== SCO5738, Uncharacterized zinc protease SCO5738, Streptomyces coelicolor ==

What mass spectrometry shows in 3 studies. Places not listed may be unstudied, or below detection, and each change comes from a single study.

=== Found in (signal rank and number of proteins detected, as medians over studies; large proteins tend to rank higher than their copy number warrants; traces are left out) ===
- cultured cells [rank 740 of 1600 (3 studies, 450 to 1300)]

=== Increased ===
- mycelium of Streptomyces coelicolor M145 from batch fermentations | 41 h vs 29 h after inoculation (after vs before phosphate depletion) | quantified only in M145 41 h (n=3)

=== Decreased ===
- mycelium of Streptomyces coelicolor M1152 from batch fermentations | 65 h vs 33 h after inoculation (after vs before phosphate depletion) | 1.9-fold (n=3)